== Slco1a1 – Solute carrier organic anion transporter family member 1A1, Rattus norvegicus [P46720] ==

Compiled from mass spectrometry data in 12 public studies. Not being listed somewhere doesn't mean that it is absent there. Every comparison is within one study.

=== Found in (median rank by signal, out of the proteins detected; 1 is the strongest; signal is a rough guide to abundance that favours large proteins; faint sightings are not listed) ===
- urine: rank 150 of 1900 (1 study)
- kidney: rank 1400 of 5100 (3 studies, 1300 to 2600)
- liver: rank 1600 of 3500 (9 studies, middle half 1200 to 2000)
- kidney tubules: rank 2100 of 5900 (1 study)
- glomerulus: rank 3100 of 6200 (1 study)

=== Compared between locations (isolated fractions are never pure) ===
- kidney vs lung — Rattus norvegicus — quantified only in kidney (n=8, technical repeats)
- lung vs kidney — Rattus norvegicus — quantified only in kidney (n=4)
- testis vs kidney — Rattus norvegicus — quantified only in kidney (n=4)